Title: LMOD1, Leiomodin-1 in Homo sapiens [P29536]

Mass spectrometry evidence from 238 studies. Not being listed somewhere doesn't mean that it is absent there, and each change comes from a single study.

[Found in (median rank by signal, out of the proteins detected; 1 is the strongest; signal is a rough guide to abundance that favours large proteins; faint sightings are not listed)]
  HFFF2 cells | no. 140 of 6700 (1 study)
  thoracic aorta | no. 190 of 6800 (1 study)
  MRC-5 cells | no. 180 of 5900 (1 study)
  MRC-5 cells (Homo sapiens with Simian adenovirus Y25 with Severe acute respiratory syndrome coronavirus 2) | no. 190 of 5900 (1 study)
  tumor | no. 220 of 6200 (1 study)
  femoral artery | no. 190 of 3600 (1 study)
  urinary bladder | no. 320 of 4600 (1 study)
  colon submucosa/wall | no. 280 of 3000 (1 study)
  gastric tumor tissue immune cells | no. 220 of 1600 (1 study)
  umbilical artery | no. 120 of 500 (1 study)
  infrarenal aorta | no. 270 of 2300 (1 study)
  carotid atherosclerotic plaque | no. 310 of 3000 (2 studies, 240 to 380)
  fibroblasts (Homo sapiens with Murine respirovirus) | no. 510 of 7300 (1 study)
  appendix | no. 290 of 2000 (1 study)
  fibroblasts | no. 540 of 6800 (3 studies, 530 to 1300)
  osteoblasts | no. 650 of 7100 (1 study)
  prostate | no. 400 of 2500 (5 studies, 140 to 4200)
  left atrium | no. 580 of 5300 (1 study)
  lymph | no. 130 of 250 (1 study)
  temporal artery | no. 530 of 4200 (1 study)
  fibroblastic foci | no. 430 of 2700 (1 study)
  testis | no. 640 of 5700 (1 study)
  uterosacral ligament | no. 260 of 870 (1 study)
  intracranial artery | no. 200 of 420 (1 study)
  iris | no. 530 of 2800 (1 study)
  KURAMOCHI cells | no. 750 of 5100 (1 study)
  olfactory mucosa | no. 610 of 3300 (1 study)
  HFFF-TERT fibroblasts | no. 890 of 6900 (2 studies, 190 to 1600)
  occipital artery | no. 710 of 4200 (1 study)
  astrocytes | no. 870 of 5600 (1 study)
  valve interstitial cells | no. 1000 of 7600 (1 study)
  HFFF-TERT fibroblasts (Homo sapiens with Vaccinia virus) | no. 1000 of 6900 (2 studies, 230 to 1800)
  synovial membrane | no. 1000 of 7000 (1 study)
  mitral valve | no. 700 of 3000 (1 study)
  cardiac fibroblasts | no. 850 of 3900 (1 study)
  arterial media | no. 360 of 670 (1 study)
  gastric tumor stroma | no. 560 of 1500 (1 study)
  fibroblasts (Homo sapiens with Human betaherpesvirus 5) | no. 1200 of 6900 (1 study)
  visceral adipose tissue | no. 730 of 2500 (1 study)
  pancreatic neuroendocrine neoplasm | no. 1300 of 7000 (1 study)
  TIG-3 cells | no. 1300 of 6700 (1 study)
  colon | no. 1000 of 4300 (8 studies, middle half 530 to 1400)
  HFFF-TERT fibroblasts (Homo sapiens with Human betaherpesvirus 5) | no. 1300 of 7000 (2 studies, 950 to 1700)
  meninges | no. 880 of 2800 (2 studies, 460 to 1300)
  hepatic stellate cells | no. 1400 of 6400 (1 study)
  mesangial cells | no. 1500 of 6800 (1 study)
  iPSC-derived retinal pigment epithelium | no. 1600 of 7600 (1 study)
  right atrium | no. 1300 of 5200 (2 studies, 1100 to 1500)
  neuroepithelial stem cells | no. 1000 of 3200 (1 study)
  adrenal gland | no. 1500 of 6300 (3 studies, 930 to 1600)
  pancreatic tumor | no. 1800 of 8200 (2 studies, 1300 to 2200)
  astrocytes (Homo sapiens with Severe acute respiratory syndrome coronavirus 2) | no. 1500 of 5600 (1 study)
  cancer-associated fibroblasts | no. 1600 of 6700 (2 studies, 860 to 2400)
  seminal vesicle | no. 860 of 1800 (1 study)
  skin fibroblasts | no. 1300 of 4100 (5 studies, 960 to 1800)
  intestine | no. 970 of 2200 (1 study)
  pancreatic stellate cells | no. 670 of 1000 (1 study)
  skeletal muscle | no. 1400 of 4200 (5 studies, 93 to 2400)
  ovary | no. 1000 of 2300 (1 study)
  spleen | no. 1300 of 3200 (1 study)
  iPSC-derived cardiomyocytes | no. 1700 of 6000 (5 studies, 1000 to 3100)
  anus | no. 1100 of 2600 (1 study)
  coronary artery smooth muscle cells | no. 1400 of 3600 (2 studies, 1200 to 1500)
  breast | no. 1800 of 5900 (3 studies, 930 to 2100)
  bone marrow stromal stem cells | no. 1400 of 3700 (1 study)
  astrocytes (Homo sapiens with Human immunodeficiency virus 1 with Severe acute respiratory syndrome coronavirus 2) | no. 1700 of 5600 (1 study)
  synovial fibroblasts | no. 1800 of 6000 (1 study)
  dental pulp stem cells | no. 1600 of 4400 (1 study)
  cardiac microtissue | no. 1400 of 3300 (1 study)
  lung tumor | no. 2000 of 6800 (2 studies, 1900 to 2100)
  nasal mucosa | no. 1500 of 4000 (1 study)
  pancreatic tumor stroma | no. 1100 of 1900 (1 study)
  HFFF2 cells (Homo sapiens with Human betaherpesvirus 5) | no. 2000 of 6800 (1 study)
  mesenchymal stem cells | no. 1400 of 3300 (3 studies, 1100 to 1400)
  skin | no. 1600 of 4200 (6 studies, 770 to 2800)
  bone marrow mesenchymal stromal cells | no. 1700 of 4800 (2 studies, 1400 to 2000)
  subcutaneous adipose tissue | no. 1700 of 4800 (2 studies, 1600 to 1800)
  pancreatic cancer cells | no. 1600 of 4000 (1 study)
  BJ-5ta cells | no. 2000 of 6400 (1 study)
  HFF-1 cells | no. 1700 of 4700 (4 studies, 1100 to 2500)
  brown adipocytes | no. 1400 of 3100 (1 study)
  ARPE-19 cells | no. 2300 of 8300 (1 study)
  hTERT-BJ-5ta fibroblasts | no. 1200 of 2300 (1 study)
  mural thrombus | no. 1100 of 1700 (1 study)
  esophagus | no. 2000 of 5800 (3 studies, 520 to 2200)
  pancreatic stroma | no. 1900 of 5300 (1 study)
  foreskin fibroblasts | no. 1400 of 3000 (3 studies, 440 to 1600)
  iPSC-derived cardiac cells | no. 2200 of 6800 (1 study)
  kidney tubulointerstitium | no. 2200 of 6800 (1 study)
  MDA-MB-415 cells | no. 1800 of 4000 (1 study)
  iPSC-derived podocytes | no. 1600 of 3400 (1 study)
  colon mucosa | no. 1700 of 3700 (4 studies, 850 to 2100)
  carotid artery | no. 1300 of 2200 (1 study)
  placental villi (Homo sapiens with Zika virus) | no. 1600 of 3200 (1 study)
  olfactory neuroepithelial cells | no. 1600 of 2900 (1 study)
  cerebral cortex | no. 2200 of 5600 (1 study)
  paraganglioma | no. 1700 of 3500 (1 study)
  retinal pigment epithelium | no. 2500 of 7100 (1 study)
  placental villi | no. 1700 of 3200 (1 study)
  breast tumor | no. 2400 of 6700 (1 study)
  ileum | no. 1800 of 3500 (1 study)
  lung | no. 1700 of 3400 (7 studies, 960 to 3200)
  iPSC-derived astrocytes | no. 2500 of 6900 (3 studies, 1500 to 4000)
  SGBS preadipocytes | no. 1500 of 2600 (1 study)
  colorectal tumor | no. 2100 of 4700 (4 studies, 1400 to 3600)
  pleura | no. 2300 of 5500 (1 study)
  HFF-1 cells (Homo sapiens with Human betaherpesvirus 5) | no. 2200 of 5100 (1 study)
  melanoma | no. 2700 of 7300 (1 study)
  kidney | no. 2100 of 4500 (3 studies, 1700 to 2500)
  HFFF-TERT fibroblasts (Homo sapiens with human cytomegalovirus) | no. 2400 of 5800 (1 study)
  IMR-90 cells | no. 2800 of 7500 (1 study)
  bone marrow mesenchymal stem cells | no. 2400 of 5500 (2 studies, 1300 to 3600)
  SCC13 cells | no. 2200 of 4400 (1 study)
  metastatic pancreatic ductal adenocarcinoma tumor | no. 2800 of 7000 (1 study)
  osteosarcoma cells | no. 2800 of 7100 (1 study)
  kidney tubular epithelial cells | no. 3200 of 9200 (1 study)
  aortic valve | no. 2100 of 3800 (1 study)
  adipose-derived stem cells | no. 1900 of 3100 (1 study)
  exocrine pancreas parenchyma | no. 2700 of 5900 (1 study)
  Hs 578T cells | no. 2600 of 5600 (2 studies, 2000 to 3200)
  embryoid bodies | no. 3400 of 9000 (1 study)
  dermal fibroblasts | no. 2800 of 5700 (9 studies, middle half 1900 to 2800)
  iPSC-derived astrocytes (Homo sapiens with JC polyomavirus) | no. 3300 of 7600 (1 study)
  soleus muscle | no. 2300 of 3600 (1 study)
  left ventricle | no. 3100 of 6200 (3 studies, 1500 to 4200)
  liver metastasis | no. 3400 of 7000 (1 study)
  iPSC-derived cardioids | no. 2800 of 4600 (1 study)
  SK-N-SH cells (Homo sapiens with Severe acute respiratory syndrome coronavirus 2) | no. 2800 of 4600 (1 study)
  rectal cancer | no. 2600 of 4000 (1 study)
  A673 cells | no. 3300 of 6300 (1 study)
  Burkitt lymphoma tumor | no. 3000 of 4900 (1 study)
  hTERT RPE-1 cells | no. 3800 of 7800 (2 studies, 3400 to 4300)
  heart | no. 2800 of 4200 (1 study)
  interventricular septum | no. 3300 of 5400 (1 study)
  cardiac organoids | no. 3200 of 5100 (2 studies, 2400 to 3900)
  SH-SY5Y cells | no. 4200 of 8900 (2 studies, 3100 to 5400)
  iPSC-derived myoblasts | no. 3400 of 5700 (1 study)
  1BR3-hTERT cells | no. 3900 of 7400 (1 study)
  kidney cortex | no. 3600 of 6200 (1 study)
  jejunal mucosa | no. 3600 of 6400 (1 study)
  cultured adipocytes | no. 3600 of 6000 (1 study)
  myocardium | no. 3600 of 6000 (1 study)
  transplanted colon organoids | no. 3800 of 6700 (1 study)
  NCI-H660 cells | no. 4800 of 9500 (1 study)
  ovarian tumor | no. 4100 of 6800 (2 studies, 3800 to 4400)
  head and neck squamous cell carcinoma tumor | no. 4800 of 9200 (1 study)
  liver | no. 4500 of 7500 (2 studies, 4400 to 4500)
  fibroblasts (Homo sapiens with human cytomegalovirus) | no. 4300 of 6600 (1 study)
  embryonic stem cells | no. 5100 of 9300 (2 studies, 4800 to 5400)
  Flp-In 293 cells | no. 4600 of 7700 (1 study)
  skin tumor | no. 4400 of 6500 (1 study)
  SUM159PT cells | no. 4700 of 7200 (1 study)

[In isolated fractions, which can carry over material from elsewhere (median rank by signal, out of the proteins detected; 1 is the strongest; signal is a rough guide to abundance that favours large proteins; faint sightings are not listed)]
  aorta, heparin cation exchange peak | no. 54 of 1900 (1 study)
  aorta, whole extract | no. 170 of 1200 (1 study)
  fibroblasts, organelles | no. 420 of 6700 (1 study)
  fibroblasts, organelles (Homo sapiens with Murine respirovirus) | no. 430 of 6700 (1 study)
  aorta, anion exchange late peak | no. 190 of 1200 (1 study)
  aorta, anion exchange early peak | no. 220 of 1200 (1 study)
  appendix, lysosome-enriched fraction | no. 410 of 2100 (1 study)
  retina, RIPA buffer extract | no. 610 of 4600 (1 study)
  cerebral cortex, microvessels | no. 760 of 6100 (1 study)
  fibroblasts, cytosol | no. 940 of 6100 (1 study)
  fibroblasts, cytosol (Homo sapiens with Murine respirovirus) | no. 1000 of 5900 (1 study)
  fibroblasts, nucleus | no. 1300 of 6600 (1 study)
  fibroblasts, nucleus (Homo sapiens with Murine respirovirus) | no. 1500 of 6600 (1 study)
  IMR-90 cells, soluble fraction | no. 2100 of 7100 (1 study)

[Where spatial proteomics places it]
  actin cytoskeleton | HEK293 cells
  cytosol | SGBS preadipocytes

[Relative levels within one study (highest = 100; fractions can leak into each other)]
  hepatic stellate cells 100
  foreskin fibroblasts 100, embryoid bodies 12, induced pluripotent stem cells 9
  foreskin fibroblasts 100, embryoid bodies 96, embryonic stem cells 49
  foreskin fibroblasts 100, embryoid bodies 44, embryonic stem cells 28
  foreskin fibroblasts 100
  RPE1 cells 100, HEK293T cells 17, U2OS cells 6, HCT116 cells 5
  pancreatic stellate cells 100
  KURAMOCHI cells 100
  fractions of aorta: heparin cation exchange peak 100, whole extract 18, anion exchange late peak 11

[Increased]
  differentiated polarized monolayers of human ARPE-19 cells | LPS (24 h) vs untreated | 1.3× (n=3)
  embryoid bodies differentiated from human hi12 iPSCs vs human hi12 induced pluripotent stem cells | embryoid bodies vs iPSCs | 1.3× (n=3)
  embryoid bodies differentiated from human H9 embryonic stem cells vs human H9 embryonic stem cells | embryoid body differentiation vs undifferentiated stem cells | 1.9× (n=3)
  embryoid bodies differentiated from human HS980 embryonic stem cells vs human HS980 embryonic stem cells | embryoid body differentiation vs undifferentiated stem cells | 1.6× (n=3)
  frontal cortex tissue homogenates from human donors | cerebral amyloid angiopathy vs non-demented controls (Braak 0-3) | 1.6× (n=5)
  human HEK293T cells | chronic heat stress 39 °C for 4 days vs 37 °C, Hsp90β knockout | 1.8× (n=3)
  human Hs578T breast cancer cells | CD44 siRNA knockdown vs control | 1.6× (n=3)
  NP-40-insoluble fraction of human IMR90 lung fibroblasts | replicative senescent vs proliferative | 1.6× (n=4)
  NP-40-insoluble fraction of human IMR90 lung fibroblasts | replicative senescent vs proliferative, both ATP-supplemented | 1.9× (n=4)
  NP-40-soluble fraction of human IMR90 lung fibroblasts | replicative senescent vs proliferative | 1.6× (n=4)
  total lysate of human IMR90 lung fibroblasts | replicative senescent vs proliferative | 1.6× (n=4)
  proliferative early-passage human IMR90 lung fibroblasts | DMAG-17 (3 days) vs untreated | 4.3× (n=3)
  human IMR90 lung fibroblasts | replicative senescent vs proliferative cells | 1.6× (n=4)
  H9 human embryonic stem cells differentiating into induced neurons by NGN2 induction | day 2 vs day 0 of neuronal differentiation | 2.1× (n=2)
  H9 human embryonic stem cells differentiating into induced neurons by NGN2 induction | day 4 vs day 0 of neuronal differentiation | 9.5× (n=2)
  H9 human embryonic stem cells differentiating into induced neurons by NGN2 induction | day 6 vs day 0 of neuronal differentiation | 21× (n=2)
  H9 human embryonic stem cells differentiating into induced neurons by NGN2 induction | day 8 vs day 0 of neuronal differentiation | 16× (n=2); this study has 3 more such comparisons
  human H9 embryonic stem cell-derived induced neurons at day 12 of differentiation | FAM134C-GFP rescue vs double knockout without rescue | 1.4× (n=3)
  decellularized extracellular matrix deposited by iPSC-derived cardiac fibroblasts | pro-fibrotic conditions (no bFGF, higher seeding density) vs control (bFGF) | 13× (n=3)
  human induced pluripotent stem cells differentiated into keratinocytes in culture | day 17 of differentiation vs day 0 | 5.1× (n=5)
  human induced pluripotent stem cells differentiated into keratinocytes in culture | passage 0 vs day 17 of differentiation | 1.8× (n=5)
  human KOLF2.1J iPSCs differentiated into neurons in culture | day 3 of neuronal differentiation vs undifferentiated iPSCs | quantified only in day 3 (n=5)
  human KOLF2.1J iPSCs differentiated into neurons in culture | day 10 of neuronal differentiation vs undifferentiated iPSCs | quantified only in day 10 (n=5)
  human LUHMES cells differentiated towards neurons in culture | day 15 of differentiation vs day 0, wild type | quantified only in WT day 15 (n=3)
  human RPE1 cells arrested in G1 with palbociclib | palbociclib 6 days vs 2 days | 3× (n=3)
  formalin-fixed paraffin-embedded soft tissue sarcoma tumours from patients | leiomyosarcoma vs undifferentiated pleomorphic sarcoma | 2.4× (n=10)
  human WI-38 fibroblast cells | aging vs control | 3.6×

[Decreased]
  adrenal gland tissue from children | adrenocortical tumour vs normal adrenal tissue | 4.6× (n=32)
  primary human brain astrocytes cultured from healthy cortical tissue | SARS-CoV-2 infection vs mock | 1.9× (n=3)
  primary human brain astrocytes cultured from healthy cortical tissue | HIV-1 and SARS-CoV-2 co-infection vs mock | 2.5× (n=3)
  surgically resected breast tissue from patients with triple-negative breast cancer | triple-negative breast tumor vs matched adjacent non-tumor tissue | 2.2× (n=9)
  formalin-fixed paraffin-embedded tissue from colorectal cancer patients | primary colorectal cancer tumour vs normal colon tissue | 4.5× (n=16)
  colon tissue from colorectal cancer patients | colorectal cancer tumor vs adjacent normal tissue | 2.6× (n=45)
  normal human dermal fibroblasts cultured in vitro | conversion into adipocyte-like cells vs non-converted fibroblasts | 6.1× (n=6)
  human neocortex-derived neuroepithelial stem cell cultures | 30 days of differentiation vs undifferentiated stem cells | 8.6× (n=3)
  human neocortex-derived neuroepithelial stem cell cultures | 60 days of differentiation vs undifferentiated stem cells | 26× (n=3)
  human neocortex-derived neuroepithelial stem cell cultures | 90 days of differentiation vs undifferentiated stem cells | 8.8× (n=3)
  human neocortex-derived neuroepithelial stem cell cultures | 120 days of differentiation vs undifferentiated stem cells | 3.8× (n=2)
  microdissected parenchymal regions of pancreas from pancreatic ductal adenocarcinoma patients | neoplastic parenchyma vs histologically healthy acinar parenchyma | 1.8× (n=9)
  human HEK293T cells | cysteine-free medium vs complete medium (24 h) | 1.7× (n=4)
  human HEK293T cells | MG132 vs DMSO in complete medium | 3.5× (n=4)
  human HEK293T cells | MG132 vs DMSO in cysteine-free medium | 3.6× (n=4)
  human HFF-1 foreskin fibroblasts | HCMV infection (48 h) vs mock, in wild-type cells | 3.6× (n=4)
  human HFF-1 foreskin fibroblasts | HCMV infection (72 h) vs mock, in wild-type cells | 7× (n=4)
  human HFF-1 foreskin fibroblasts | HCMV infection (48 h) vs mock, in ZAP knockout cells | 2.5× (n=4)
  human HFF-1 foreskin fibroblasts | HCMV infection (72 h) vs mock, in ZAP knockout cells | 5.9× (n=4)
  proliferative early-passage human IMR90 lung fibroblasts | Inflachromene (5 days) vs untreated | 2.6× (n=3)
  proliferative early-passage human IMR90 lung fibroblasts | hydrogen peroxide (2 h, lysed 24 h later) vs untreated | 1.7× (n=3)
  human induced pluripotent stem cells 201B7 vs human dermal fibroblasts HDF1388 in culture | iPSC 201B7 vs parental dermal fibroblasts | 25× (n=3)
  infrarenal abdominal aorta tissue from human adults | aneurysm tissue without thrombus vs control aorta | 7× (n=5)
  human NGN3-inducible iPSC-derived neurons (NGN3m line) differentiated in culture | day 5 vs day 3 of doxycycline-induced NGN3 differentiation | 1.6× (n=3)
  liver tissue of patients with metastatic colorectal cancer vs colon tissue of patients with metastatic colorectal cancer | liver metastasis vs normal adjacent colon mucosa | 4.9× (n=4)
  early-stage non-small cell lung cancer tumours | large cell carcinoma vs adenocarcinoma | 1.5× (n=22)
  human MCF7 breast cancer cells | long-term estrogen-deprived (LTED) vs parental, both serum-starved and unstimulated | quantified only in parental 0 min (n=3)
  human MCF7 breast cancer cells | tamoxifen-resistant (TAMR) vs parental, both serum-starved and unstimulated | quantified only in parental 0 min (n=3)
  human NCI-H660 cells | compound T (48 h) vs DMSO | 1.6× (n=3)
  human induced pluripotent stem cell-derived retinal pigment epithelium monolayers | 48 h after enzymatic dissociation vs undissociated monolayer | 1.3× (n=3)
  in vitro differentiated human SGBS adipocytes | 10 µM TBBPS vs DMSO (8 days) | 1.8× (n=4)
  human SH-SY5Y neuroblastoma cells | differentiation for 10 days vs undifferentiated, wild type | 2.6× (n=3)
  full-thickness skin biopsies from leg wounds of healthy older adults | 2 days after wounding vs 1 day after wounding | 2× (n=14)
  full-thickness skin biopsies from leg wounds of healthy older adults | 7 days after wounding vs 1 day after wounding | 3× (n=14)
  human WERI-RB1 retinoblastoma cells | etoposide-resistant WERI-ETOR vs parental WERI-RB1 | 6.1× (n=5)

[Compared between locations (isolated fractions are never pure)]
  Homo sapiens | embryonal carcinoma cells vs foreskin fibroblasts | quantified only in Fibroblasts (n=3)
  guanidine-HCl extracts of thoracic aortic aneurysm tissue from patients | heparin cation exchange peak vs protein extract | 4.5× higher (n=4)
  Homo sapiens | cancer-associated fibroblasts vs cancer cell lines | 88× higher (n=3)
  cortical brain tissue of healthy adult humans | isolated cerebral vessels vs bulk cortical tissue | 38× higher (n=4)
  Homo sapiens | embryonic stem cells vs foreskin fibroblasts | quantified only in Fibroblasts (n=3)
  Homo sapiens | fibroblasts vs iPSCs | 11× higher (n=3)
  Homo sapiens | foreskin fibroblasts vs H9 embryonic stem cells | 2× higher (n=3)
  Homo sapiens | foreskin fibroblasts vs HS980 embryonic stem cells | 3.6× higher (n=3)
  Homo sapiens foreskin fibroblasts | nuclear vs cytoplasmic fraction, mock-infected | 2.2× lower (n=3)
  Homo sapiens | KURAMOCHI vs OVSAHO cells | 9.6× higher (n=6)
  Homo sapiens | KURAMOCHI vs CAOV3 cells | quantified only in KURAMOCHI (n=6)
  laser-microdissected formalin-fixed paraffin-embedded lung sections from people with idiopathic pulmonary fibrosis | blood vessels vs alveoli | 32× higher (n=3)
  human neural stem cells | nucleus vs cytosol | 2.5× higher (n=4)
  Homo sapiens | stroma vs tumor epithelium | 16× higher (n=15)
  Homo sapiens | tumor cell compartment vs stroma compartment, primary tumor | 9.1× lower (n=12)

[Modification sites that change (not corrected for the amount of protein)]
  S119 phosphorylation (P29536): human RPE1 epithelial cells | DYRK1B-SFB overexpression (doxycycline, 36 h) vs DYRK1B control line | 1.5× higher (n=2)
  S119 phosphorylation (P29536): human RPE-1 retinal pigment epithelial cells | DYRK1A(WT)-SFB overexpression vs parental | 2.6× higher (n=4)
  S119 phosphorylation (P29536): human RPE-1 retinal pigment epithelial cells | kinase-dead DYRK1A(K188R)-SFB vs wild-type DYRK1A-SFB overexpression | 2.9× lower (n=4)
  S119 phosphorylation (P29536): differentiated human SGBS adipocytes at day 12 | 2 µM rosiglitazone vs solvent control | 4.4× lower (n=4)
  S119 phosphorylation (P29536): differentiated human SGBS adipocytes at day 12 vs human SGBS preadipocytes | differentiated adipocytes (solvent) vs preadipocytes | quantified only in solvent (n=4)
  S12 phosphorylation (P29536): differentiated human SGBS adipocytes at day 12 | 2 µM rosiglitazone vs solvent control | 5.5× lower (n=4)
  S12 phosphorylation (P29536): differentiated human SGBS adipocytes at day 12 vs human SGBS preadipocytes | differentiated adipocytes (solvent) vs preadipocytes | 8.2× higher (n=4)
  S133 phosphorylation (P29536): human foreskin fibroblast HFF-1 cells | monkeypox virus infection (24 h) vs mock | 2.3× lower (n=5)
  S133 phosphorylation (P29536): human RPE1 epithelial cells | DYRK1B-SFB overexpression (doxycycline, 36 h) vs DYRK1B control line | 2.1× higher (n=2)
  S133 and/or S135 phosphorylation (P29536): differentiated human SGBS adipocytes at day 12 | 2 µM rosiglitazone vs solvent control | 4.7× lower (n=4)
  S133 and/or S135 phosphorylation (P29536): differentiated human SGBS adipocytes at day 12 vs human SGBS preadipocytes | differentiated adipocytes (solvent) vs preadipocytes | 4.1× higher (n=4)
  S135 phosphorylation (P29536): human foreskin fibroblast HFF-1 cells | monkeypox virus infection (24 h) vs mock | 3.5× lower (n=5)
  S135 phosphorylation (P29536): human RPE1 epithelial cells | DYRK1B-SFB overexpression (doxycycline, 36 h) vs DYRK1B control line | 3× higher (n=2)
  S135 phosphorylation (P29536): human pluripotent stem cells differentiating into cerebral organoids | 8 days vs 0 min of differentiation | 6.1× higher (n=4)
  S508 phosphorylation (P29536): human cardiac myocytes (HCM) in culture | 10% serum (10 min) vs untreated | 6.9× lower (n=4)
  S508 phosphorylation (P29536): human foreskin fibroblast HFF-1 cells | monkeypox virus infection (24 h) vs mock | 1.6× lower (n=5)
  S508 phosphorylation (P29536): differentiated human SGBS adipocytes at day 12 | 2 µM rosiglitazone vs solvent control | 3.1× lower (n=4)
  S508 phosphorylation (P29536): differentiated human SGBS adipocytes at day 12 vs human SGBS preadipocytes | differentiated adipocytes (solvent) vs preadipocytes | 7.4× higher (n=4)
  S512 phosphorylation (P29536): human cardiac myocytes (HCM) in culture | 10% serum (10 min) vs untreated | 7.6× lower (n=4)
  S512 phosphorylation (P29536): differentiated human SGBS adipocytes at day 12 | 2 µM rosiglitazone vs solvent control | 3.5× lower (n=4)
  S512 phosphorylation (P29536): differentiated human SGBS adipocytes at day 12 vs human SGBS preadipocytes | differentiated adipocytes (solvent) vs preadipocytes | 8.7× higher (n=4)
  S516 phosphorylation (P29536): human cardiac myocytes (HCM) in culture | 10% serum (10 min) vs untreated | 12× lower (n=4)
  S516 phosphorylation (P29536): differentiated human SGBS adipocytes at day 12 | 2 µM rosiglitazone vs solvent control | 4× lower (n=4)
  S516 phosphorylation (P29536): differentiated human SGBS adipocytes at day 12 vs human SGBS preadipocytes | differentiated adipocytes (solvent) vs preadipocytes | 16× higher (n=4)
  S520 phosphorylation (P29536): human cardiac myocytes (HCM) in culture | 10% serum (10 min) vs untreated | 4.2× lower (n=4)
  S520 phosphorylation (P29536): human foreskin fibroblast HFF-1 cells | monkeypox virus infection (24 h) vs mock | 1.9× lower (n=5)
  S520 phosphorylation (P29536): human ML-1 cells | 10% serum (10 min) vs untreated | 2.8× lower (n=4)
  S520 phosphorylation (P29536): differentiated human SGBS adipocytes at day 12 | 2 µM rosiglitazone vs solvent control | 4.6× lower (n=4)
  S520 phosphorylation (P29536): differentiated human SGBS adipocytes at day 12 vs human SGBS preadipocytes | differentiated adipocytes (solvent) vs preadipocytes | 13× higher (n=4)
  S524 phosphorylation (P29536): human cardiac myocytes (HCM) in culture | 10% serum (10 min) vs untreated | 5.5× lower (n=4)
  S524 phosphorylation (P29536): differentiated human SGBS adipocytes at day 12 | 2 µM rosiglitazone vs solvent control | 7.9× lower (n=4)
  S524 phosphorylation (P29536): differentiated human SGBS adipocytes at day 12 vs human SGBS preadipocytes | differentiated adipocytes (solvent) vs preadipocytes | 2.9× higher (n=4)
  S555 phosphorylation (P29536): human foreskin fibroblast HFF-1 cells | monkeypox virus infection (12 h) vs mock | 1.9× lower (n=5)
  S555 phosphorylation (P29536): human foreskin fibroblast HFF-1 cells | monkeypox virus infection (24 h) vs mock | 1.6× lower (n=5)
  S555 phosphorylation (P29536): human ML-1 cells | 10% serum (10 min) vs untreated | 3.1× lower (n=4)
  S555 phosphorylation (P29536): human RPE1 epithelial cells | DYRK1B-SFB overexpression (doxycycline, 36 h) vs DYRK1B control line | 1.8× higher (n=2)
  S555 phosphorylation (P29536): human RPE-1 retinal pigment epithelial cells | DYRK1A(WT)-SFB overexpression vs parental | 3.6× higher (n=4)
  S555 phosphorylation (P29536): human RPE-1 retinal pigment epithelial cells | kinase-dead DYRK1A(K188R)-SFB vs wild-type DYRK1A-SFB overexpression | 5.3× lower (n=4)
  S555 phosphorylation (P29536): human pluripotent stem cells differentiating into cerebral organoids | 1 day vs 0 min of differentiation | 1.3× lower (n=4)
  S555 phosphorylation (P29536): human pluripotent stem cells differentiating into cerebral organoids | 4 days vs 0 min of differentiation | 1.5× higher (n=4)
  S555 phosphorylation (P29536): human pluripotent stem cells differentiating into cerebral organoids | 8 days vs 0 min of differentiation | 4.2× higher (n=4)
  S85 phosphorylation (P29536): human RPE1 epithelial cells | DYRK1B-SFB overexpression (doxycycline, 36 h) vs DYRK1B control line | 2.4× higher (n=2)
  S85 phosphorylation (P29536): human RPE-1 retinal pigment epithelial cells | DYRK1A(WT)-SFB overexpression vs parental | 4.1× higher (n=4)
  S85 phosphorylation (P29536): human RPE-1 retinal pigment epithelial cells | kinase-dead DYRK1A(K188R)-SFB vs wild-type DYRK1A-SFB overexpression | 5.9× lower (n=4)
  S85 phosphorylation (P29536): differentiated human SGBS adipocytes at day 12 vs human SGBS preadipocytes | differentiated adipocytes (solvent) vs preadipocytes | 2.8× higher (n=4)